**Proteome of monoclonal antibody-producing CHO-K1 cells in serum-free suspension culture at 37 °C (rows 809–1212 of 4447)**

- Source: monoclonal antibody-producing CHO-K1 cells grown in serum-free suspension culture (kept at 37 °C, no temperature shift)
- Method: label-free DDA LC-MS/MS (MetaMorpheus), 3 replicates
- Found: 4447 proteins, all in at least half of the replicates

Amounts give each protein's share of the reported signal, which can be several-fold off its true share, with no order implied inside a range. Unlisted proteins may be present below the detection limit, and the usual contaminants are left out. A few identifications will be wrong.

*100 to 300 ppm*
- Aarsd1 – Alanyl-tRNA editing protein Aarsd1
- Acads – Short-chain specific acyl-CoA dehydrogenase, mitochondrial
- Acsf2 – Medium-chain acyl-CoA ligase ACSF2, mitochondrial
- ADK – Adenosine kinase
- Aip – AH receptor-interacting protein
- Ap3d1 – AP-3 complex subunit delta-1
- Arf4 – ADP-ribosylation factor
- Arfgap2 – ADP-ribosylation factor GTPase-activating protein 2
- Arl6ip5 – PRA1 family protein
- Arpc2 – Arp2/3 complex 34 kDa subunit
- Arpc4 – Actin-related protein 2/3 complex subunit 4
- Asah1 – Acid ceramidase
- Atp6v0d1 – V-type proton ATPase subunit
- Bccip – BRCA2 and CDKN1A-interacting protein
- Bid – BH3-interacting domain death agonist
- Bms1 – BMS1 ribosome biogenesis factor
- Bop1 – Ribosome biogenesis protein BOP1
- Ccs – Superoxide dismutase copper chaperone
- Cebpz – CCAAT enhancer binding protein zeta
- Celf1 – CUG-BP-and ETR-3-like factor 1
- Ciapin1 – Anamorsin
- Cops7a – COP9 signalosome complex subunit 7a
- Coro7 – Coronin
- Creld1 – protein disulfide-isomerase
- Crnkl1 – Crooked neck pre-mRNA splicing factor 1
- Ctnnbl1 – Beta-catenin-like protein 1
- Dap3 – Small ribosomal subunit protein mS29
- Dcakd – Dephospho-CoA kinase domain-containing protein
- Dcps – m7GpppX diphosphatase
- Dkc1 – Dyskerin pseudouridine synthase 1
- Dnpep – Aspartyl aminopeptidase
- Dpp7 – Dipeptidyl peptidase 2
- Ebna1bp2 – EBNA1 binding protein 2
- Eci2 – Enoyl-CoA delta isomerase 2 isoform X1
- Eef1a2 – Elongation factor 1-alpha
- Eif1 – Eukaryotic translation initiation factor 1
- EIF3F – Eukaryotic translation initiation factor 3 subunit F
- Eif4b – Eukaryotic translation initiation factor 4B
- Eloc – Elongin-C
- Epb41l2 – Band 4.1-like protein 2
- Erc1 – ELKS/RAB6-interacting/CAST family member 1
- Erlin2 – Erlin
- Fat1 – FAT atypical cadherin 1
- Fundc2 – FUN14 domain-containing protein 2
- Gcdh – Glutaryl-CoA dehydrogenase, mitochondrial
- Gigyf2 – GRB10-interacting GYF protein 2 isoform X1
- GNAI3 – Guanine nucleotide-binding protein G(i) subunit alpha-3
- Gng12 – Guanine nucleotide-binding protein subunit gamma
- Gnl2 – Nucleolar GTP-binding protein 2
- Golga3 – Golgin A3
- Golga5 – Golgin subfamily A member 5
- Gpx8 – Glutathione peroxidase
- Grb2 – Growth factor receptor-bound protein 2
- Gsr – glutathione-disulfide reductase
- Gtf2f1 – Transcription initiation factor IIF subunit alpha
- H671_1g1349 – RNA-binding protein 8A
- H671_3g9054 – mitogen-activated protein kinase
- H671_3g9643 – Nuclear RNA export factor 1
- H671_4g12767 – Vacuolar protein sorting-associated protein 29
- H671_5g15186 – Acidic leucine-rich nuclear phosphoprotein 32 family member
- Hdac1 – Histone deacetylase 1
- Hgs – Hepatocyte growth factor-regulated tyrosine kinase substrate
- Hmox1 – Heme oxygenase
- Hmox2 – Heme oxygenase
- Hnrnph2 – Heterogeneous nuclear ribonucleoprotein H2
- Hspa2 – Heat shock-related 70 kDa protein 2
- Htra2 – HtrA serine peptidase 2
- I79_000038 – La-related protein 4B
- I79_000063 – Melanoma inhibitory activity protein 3
- I79_000180 – Myosin-Ie
- I79_000224 – Adenine phosphoribosyltransferase
- I79_000267 – Ubiquitin carboxyl-terminal hydrolase
- I79_000392 – DnaJ homolog subfamily C member 3
- I79_000638 – choline-phosphate cytidylyltransferase
- I79_000648 – Oxysterol-binding protein
- I79_000667 – Protein disulfide-isomerase A5
- I79_000915 – Peptidyl-cysteine S-nitrosylase GAPDH
- I79_001268 – Histone acetyltransferase type B catalytic subunit
- I79_001282 – Obg-like ATPase 1
- I79_001340 – Serine/threonine-protein kinase WNK2
- I79_001634 – Golgin subfamily A member 4
- I79_001695 – Mitotic spindle assembly checkpoint protein MAD1
- I79_001865 – Protein transport protein SEC23
- I79_001893 – Nardilysin
- I79_002147 – Eukaryotic peptide chain release factor GTP-binding subunit
- I79_002218 – Guanine nucleotide-binding protein G(S) subunit alpha isoforms XLas
- I79_002227 – Vesicle-associated membrane protein-associated protein B
- I79_002304 – Polypeptide N-acetylgalactosaminyltransferase
- I79_002615 – Deoxynucleoside triphosphate triphosphohydrolase SAMHD1
- I79_002810 – Complement component 1 Q subcomponent-binding protein, mitochondrial
- I79_002897 – Cytosolic carboxypeptidase 2
- I79_002900 – Nuclear pore complex protein Nup160
- I79_002967 – Putative E3 ubiquitin-protein ligase HECTD3
- I79_002999 – Nucleolar protein 58
- I79_003155 – Coatomer subunit gamma
- I79_003236 – DnaJ-like subfamily C member 13
- I79_003456 – Anaphase-promoting complex subunit 1
- I79_003466 – Small ribosomal subunit protein uS13
- I79_003540 – N-alpha-acetyltransferase 50
- I79_003587 – Reticulocalbin-2
- I79_003830 – Calcineurin B homologous protein 1
- I79_003886 – Transmembrane emp24 domain-containing protein 9
- I79_003892 – PDZ and LIM domain protein 7
- I79_004135 – Large ribosomal subunit protein eL21
- I79_004200 – Replication factor A protein 2
- I79_004464 – Dynein light intermediate chain
- I79_004625 – Tubulin-specific chaperone A
- I79_004639 – Ras GTPase-activating-like protein IQGAP2
- I79_004688 – Eukaryotic translation initiation factor 5
- I79_004735 – Large ribosomal subunit protein eL30
- I79_004830 – Importin-9
- I79_004874 – Kinesin-like protein
- I79_005085 – Coatomer subunit epsilon
- I79_005199 – Sec1 family domain-containing protein 1
- I79_005223 – CDGSH iron-sulfur domain-containing protein 2
- I79_005377 – Talin-2
- I79_005430 – Alpha-mannosidase
- I79_005480 – U2 small nuclear ribonucleoprotein A
- I79_005485 – Tight junction protein ZO-1
- I79_005635 – RNA helicase aquarius
- I79_005639 – DNA mismatch repair protein
- I79_005641 – DNA mismatch repair protein
- I79_005867 – dynamin GTPase
- I79_005909 – Peptidyl-prolyl cis-trans isomerase
- I79_006592 – N-acyl-aliphatic-L-amino acid amidohydrolase
- I79_006816 – Carboxypeptidase
- I79_006900 – Histone-binding protein RBBP4
- I79_007088 – Ubiquitin carboxyl-terminal hydrolase
- I79_007653 – Putative ATP-dependent RNA helicase DDX47
- I79_007764 – C-jun-amino-terminal kinase-interacting protein 4
- I79_007796 – Calmodulin
- I79_007859 – Calcium-binding mitochondrial carrier protein Aralar2
- I79_008044 – Small ribosomal subunit protein eS27
- I79_008082 – Cell division cycle 5-related protein
- I79_008141 – Serine/threonine-protein phosphatase PGAM5, mitochondrial
- I79_008229 – Cdc42-interacting protein 4
- I79_008418 – Vacuolar protein sorting-associated protein 4B
- I79_008461 – 3-hydroxyisobutyrate dehydrogenase
- I79_008549 – Proteasome activator complex subunit 1
- I79_008601 – Elongation factor 1-beta
- I79_008637 – UTP--glucose-1-phosphate uridylyltransferase
- I79_008724 – 60S ribosomal protein L4
- I79_008799 – Mitochondrial-processing peptidase subunit beta
- I79_009070 – RNA helicase
- I79_009086 – Ubiquitin-conjugating enzyme E2 variant 1
- I79_009142 – Eukaryotic peptide chain release factor subunit 1
- I79_009214 – DNA-directed RNA polymerase II subunit E
- I79_009232 – DAZ-associated protein 1
- I79_009270 – Splicing factor 3A subunit 2
- I79_009427 – Transmembrane emp24 domain-containing protein 10
- I79_009504 – Stromal cell-derived factor 2-like protein 1
- I79_010217 – Protein FAM98B
- I79_010238 – Superkiller viralicidic activity 2-like 2
- I79_010513 – Leucine zipper protein 1
- I79_010528 – Activated RNA polymerase II transcriptional coactivator p15
- I79_010647 – LIM and senescent cell antigen-like-containing domain protein
- I79_010746 – 26S proteasome non-ATPase regulatory subunit 8
- I79_010751 – Eukaryotic translation initiation factor 3 subunit K
- I79_010784 – Mitochondrial import inner membrane translocase subunit TIM50
- I79_010838 – ribose-5-phosphate isomerase
- I79_011124 – Sorting nexin-2
- I79_011145 – Splicing factor, arginine/serine-rich 3
- I79_011173 – Ankycorbin
- I79_011224 – Myc box-dependent-interacting protein 1
- I79_011260 – Protein SET
- I79_011288 – SWI/SNF complex subunit SMARCC1
- I79_011418 – Zyxin
- I79_011518 – lactoylglutathione lyase
- I79_011612 – Glycylpeptide N-tetradecanoyltransferase 1
- I79_011669 – Mitochondrial import receptor subunit TOM34
- I79_011713 – Signal transducer and activator of transcription
- I79_011744 – Large ribosomal subunit protein eL27
- I79_011888 – Sulfide:quinone oxidoreductase, mitochondrial
- I79_011928 – ATP synthase-coupling factor 6, mitochondrial
- I79_011990 – Peptidyl-prolyl cis-trans isomerase
- I79_012003 – Omega-amidase NIT2
- I79_012073 – hydroxymethylglutaryl-CoA lyase
- I79_012097 – Tubulin beta-6 chain
- I79_012106 – proton-translocating NAD(P)(+) transhydrogenase
- I79_012121 – Cytospin-A
- I79_012143 – Stomatin-like protein 2
- I79_012206 – Microtubule-actin cross-linking factor 1, isoform 4
- I79_012243 – LIM domain only protein 7
- I79_012249 – Coiled-coil domain-containing protein 22
- I79_012261 – GRIP1-associated protein 1
- I79_012288 – RNA-binding protein 25
- I79_012334 – Large ribosomal subunit protein uL18
- I79_012511 – AP-1 complex subunit beta-1
- I79_012787 – KASH domain-containing protein C19orf46-like
- I79_012806 – Glyceraldehyde-3-phosphate dehydrogenase, testis-specific
- I79_012828 – Histone H4
- I79_012984 – V-type proton ATPase subunit E 1
- I79_013257 – Cytoplasmic aconitate hydratase
- I79_013360 – Bleomycin hydrolase
- I79_013410 – Apoptotic chromatin condensation inducer in the nucleus
- I79_013522 – Tetraspanin
- I79_013631 – 40S ribosomal protein S10
- I79_013695 – DnaJ-like subfamily A member 3, mitochondrial
- I79_013736 – Thioredoxin domain-containing protein 17
- I79_013789 – Cordon-bleu protein-like 1
- I79_013824 – BOS complex subunit NCLN
- I79_013862 – Lamin-B2
- I79_013899 – mRNA cap guanine-N7 methyltransferase
- I79_014378 – Prefoldin subunit 2
- I79_014532 – Sushi, von Willebrand factor type A, EGF and pentraxin domain-containing protein 1
- I79_014598 – Protein ERGIC-53
- I79_014624 – Aldehyde oxidase
- I79_014744 – Ubiquitin carboxyl-terminal hydrolase 14
- I79_014760 – ATP-dependent Clp protease ATP-binding subunit clpX-like, mitochondrial
- I79_015034 – Tumor protein D52
- I79_015182 – Prolow-density lipoprotein receptor-related protein 1
- I79_015205 – Cyclin-dependent kinase 4
- I79_015303 – Ubiquitin carboxyl-terminal hydrolase 47
- I79_015367 – Cytochrome c1, heme protein, mitochondrial
- I79_015378 – Poly(U)-binding-splicing factor PUF60
- I79_015434 – Protein SOLO
- I79_015451 – FYVE and coiled-coil domain-containing protein 1
- I79_015831 – Phosphatidylinositol-binding clathrin assembly protein
- I79_015848 – Protein kinase C and casein kinase substrate in neurons protein 2
- I79_015859 – RNA helicase
- I79_015996 – Serine/threonine-protein phosphatase 2A 55 kDa regulatory subunit B
- I79_016197 – Ribosomal protein S6 kinase
- I79_016238 – DNA-directed RNA polymerases I and III subunit RPAC1
- I79_016400 – Inhibitor of nuclear factor kappa-B kinase subunit alpha
- I79_016405 – Peptidyl-cysteine S-nitrosylase GAPDH
- I79_016437 – Helicase SKI2W
- I79_016573 – Tubulin alpha chain
- I79_016952 – Nicotinamide phosphoribosyltransferase
- I79_017077 – Acetoacetyl-CoA synthetase
- I79_017193 – Propionyl-CoA carboxylase beta chain, mitochondrial
- I79_017214 – Chromosome-associated kinesin KIF4
- I79_017410 – Prosaposin
- I79_017662 – Phosphoserine phosphatase
- I79_017689 – DnaJ-like subfamily C member 9
- I79_017834 – 3-hydroxyacyl-CoA dehydrogenase
- I79_018191 – 45 kDa calcium-binding protein
- I79_018387 – RNA-binding protein 14
- I79_018423 – Craniofacial development protein 1
- I79_018531 – Signal transducing adapter molecule 2
- I79_018861 – Short/branched chain specific acyl-CoA dehydrogenase, mitochondrial
- I79_018911 – Early endosome antigen 1
- I79_019024 – Methylmalonyl-CoA mutase, mitochondrial
- I79_019033 – Coatomer subunit zeta
- I79_019066 – Actin, cytoplasmic 2
- I79_019087 – EH domain-containing protein 1
- I79_019246 – Small ribosomal subunit protein uS13
- I79_019425 – Apoptosis-associated speck-like protein containing a CARD
- I79_019514 – Ataxin-2-like protein
- I79_019612 – Dynactin subunit 1
- I79_019691 – Cytochrome c oxidase subunit 5A, mitochondrial
- I79_019712 – Ubiquitin-associated protein 2
- I79_019736 – ubiquitinyl hydrolase 1
- I79_019782 – AP-2 complex subunit beta
- I79_019976 – EMILIN-2
- I79_020018 – DNA-directed RNA polymerase subunit beta
- I79_020027 – TBC1 domain family member 20
- I79_020086 – EF-hand domain-containing protein D2
- I79_020092 – Protein DDI1-like 2
- I79_020184 – Ribosomal RNA processing protein 1-like B
- I79_020385 – Protein SET
- I79_020426 – receptor protein-tyrosine kinase
- I79_020563 – RNA transcription, translation and transport factor protein
- I79_020822 – Protein RRP5-like
- I79_020939 – Nodal modulator 1
- I79_020976 – Sister chromatid cohesion protein PDS5-like A
- I79_021029 – Large ribosomal subunit protein uL16
- I79_021326 – Lactadherin
- I79_021374 – Calcium-binding mitochondrial carrier protein SCaMC-1
- I79_021781 – ATP-dependent 6-phosphofructokinase
- I79_021812 – Transcription factor p65
- I79_021853 – Pre-mRNA-processing factor 40-like A
- I79_021856 – RNA helicase
- I79_022120 – Elongation factor Tu GTP-binding domain-containing protein 1
- I79_022184 – Large ribosomal subunit protein uL1m
- I79_022352 – Carbonyl reductase (NADPH)
- I79_022430 – Transcription elongation factor B polypeptide 2
- I79_022524 – Flap endonuclease 1
- I79_022534 – Amidophosphoribosyltransferase
- I79_022583 – 60S ribosomal protein L7
- I79_022627 – Exportin-1
- I79_022645 – Programmed cell death protein 6
- I79_022697 – Protein unc-45-like A
- I79_022902 – Pumilio domain-containing protein KIAA0020-like
- I79_022931 – Hexokinase-1
- I79_023266 – Fumarylacetoacetase
- I79_023522 – Actin-related protein 2
- I79_023644 – Eukaryotic translation initiation factor 4E
- I79_023761 – Nucleosome assembly protein 1-like 4
- I79_023780 – ADP-ribosylation factor-binding protein GGA2
- I79_023810 – DENN domain-containing protein 4C
- I79_023826 – Structural maintenance of chromosomes protein 3
- I79_023832 – Leucine-rich repeat flightless-interacting protein 1
- I79_023898 – Twinkle protein, mitochondrial
- I79_023952 – UDP-N-acetylhexosamine pyrophosphorylase-like protein 1
- I79_023986 – Nuclear fragile X mental retardation-interacting protein 2
- I79_024025 – NHP2-like protein 1
- I79_024438 – Glutathione-dependent dehydroascorbate reductase
- I79_024458 – Pyridoxal kinase
- I79_024482 – Glutaredoxin-3
- I79_024752 – 26S proteasome non-ATPase regulatory subunit 3
- I79_024883 – Calpain-1 catalytic subunit
- I79_024941 – Calmodulin
- I79_025414 – Tubulin alpha-1A chain
- I79_025448 – 26S proteasome non-ATPase regulatory subunit 13
- I79_025784 – palmitoyl-protein hydrolase
- I79_025790 – Replication factor A protein 1
- Idi1 – Isopentenyl-diphosphate Delta-isomerase 1
- Ikbip – IKBKB interacting protein
- Kpna6 – Importin subunit alpha
- Lbr – Delta(14)-sterol reductase LBR
- LOC100752211 – NADH-cytochrome b5 reductase
- LOC100755423 – UDP-glucuronosyltransferase
- LOC100756430 – Copine-1
- LOC100758579 – Eukaryotic translation initiation factor 4C
- LOC100762189 – Lanosterol 14-alpha demethylase
- LOC100763541 – Holocytochrome c-type synthase
- LOC100769775 – Large ribosomal subunit protein uL22
- Lrrc40 – Leucine rich repeat containing 40
- Lsm6 – LSM6 homolog, U6 small nuclear RNA and mRNA degradation associated
- Lyar – Cell growth-regulating nucleolar protein
- Magoh – Mago homolog, exon junction complex subunit
- Me2 – Malic enzyme
- Mesd – LRP chaperone MESD
- Metap2 – Methionine aminopeptidase 2
- Mif – Macrophage migration inhibitory factor
- Mlkl – Mixed lineage kinase domain like pseudokinase
- Mpi – Mannose-6-phosphate isomerase
- Mrps9 – 28S ribosomal protein S9, mitochondrial
- Mta1 – Metastasis-associated protein MTA1
- Naa25 – N(alpha)-acetyltransferase 25, NatB auxiliary subunit
- Ndufa8 – NADH dehydrogenase [ubiquinone] 1 alpha subcomplex subunit 8
- Ndufa9 – NADH dehydrogenase [ubiquinone] 1 alpha subcomplex subunit 9, mitochondrial
- Ndufb7 – NADH dehydrogenase [ubiquinone] 1 beta subcomplex subunit 7
- Ndufs2 – NADH dehydrogenase [ubiquinone] iron-sulfur protein 2, mitochondrial
- Ndufs3 – NADH dehydrogenase [ubiquinone] iron-sulfur protein 3, mitochondrial
- Niban1 – Niban apoptosis regulator 1
- Nol10 – Nucleolar protein 10
- Ostf1 – Osteoclast-stimulating factor 1
- Pafah1b1 – Platelet-activating factor acetylhydrolase IB subunit alpha
- Pcyox1 – Prenylcysteine oxidase 1
- Pdlim1 – PDZ and LIM domain 1
- Pdxdc1 – Pyridoxal-dependent decarboxylase domain-containing protein 1
- Pgm3 – Phosphoacetylglucosamine mutase
- Plin3 – Perilipin
- Ppif – Peptidyl-prolyl cis-trans isomerase
- Ppil1 – Peptidyl-prolyl cis-trans isomerase
- Ppm1f – Protein phosphatase 1F
- Ppp6r3 – Protein phosphatase 6 regulatory subunit 3
- Prdx3 – Thioredoxin-dependent peroxide reductase, mitochondrial
- PROSC – Pyridoxal phosphate homeostasis protein
- Prpf3 – U4/U6 small nuclear ribonucleoprotein Prp3
- Prpf4 – Pre-mRNA processing factor 4
- Prps2 – Ribose-phosphate pyrophosphokinase 2
- Psmg3 – Proteasome assembly chaperone 3
- Pspc1 – Paraspeckle component 1
- Pycr2 – Pyrroline-5-carboxylate reductase
- Qdpr – Dihydropteridine reductase
- Rab5c – small monomeric GTPase
- Rae1 – Rae1 protein homolog
- Rala – RAS like proto-oncogene A
- Rexo2 – Oligoribonuclease, mitochondrial
- Rfc4 – Replication factor C subunit 4
- Rpa3 – Replication protein A 14 kDa subunit
- Rpl37a – 60S ribosomal protein L37a
- Rpp40 – Ribonuclease P protein subunit p40
- Rprd1b – Regulation of nuclear pre-mRNA domain-containing protein
- Rps21 – 40S ribosomal protein S21
- Rrp9 – Ribosomal RNA processing 9, U3 small nucleolar RNA binding protein
- Rsu1 – Ras suppressor protein 1
- Scpep1 – Carboxypeptidase
- Sec13 – Protein SEC13 homolog
- Sec23a – Protein transport protein SEC23
- Sec24c – Protein transport protein Sec24C
- Sin3a – Paired amphipathic helix protein Sin3a
- Slc25a20 – Mitochondrial carnitine/acylcarnitine carrier protein
- Smarca4 – Putative global transcription activator SNF2L4
- Snrpd1 – Small nuclear ribonucleoprotein Sm D1
- Src – Tyrosine-protein kinase
- Srxn1 – sulfiredoxin
- Ssbp1 – Single-stranded DNA-binding protein
- Stat1 – Signal transducer and activator of transcription
- Stau1 – Double-stranded RNA-binding protein Staufen homolog 1 isoform X2
- Stt3a – Dolichyl-diphosphooligosaccharide--protein glycosyltransferase subunit STT3A
- SUCLG1 – Succinate--CoA ligase
- Swap70 – Switch-associated protein 70
- Tardbp – TAR DNA binding protein
- Tgm2 – Protein-glutamine gamma-glutamyltransferase 2
- Thumpd1 – THUMP domain containing 1
- Tigar – Fructose-2,6-bisphosphatase TIGAR
- Tom1 – Target of Myb protein 1
- Tomm20 – Mitochondrial import receptor subunit TOM20 homolog
- Tor1aip1 – Torsin-1A-interacting protein 1
- Trnt1 – tRNA nucleotidyl transferase 1
- Ttc37 – Tetratricopeptide repeat domain 37
- Tuba4a – Tubulin alpha chain
- Vps26a – VPS26, retromer complex component A
- Washc2 – Protein FAM21
- Wdr12 – Ribosome biogenesis protein WDR12
- Wdr81 – WD repeat domain 81
- Xab2 – Pre-mRNA-splicing factor SYF1
- Xpnpep1 – Xaa-Pro aminopeptidase 1
- Xpot – Exportin-T
- Zc3hav1 – Zinc finger CCCH-type antiviral protein 1
- Zw10 – Centromere/kinetochore protein zw10 homolog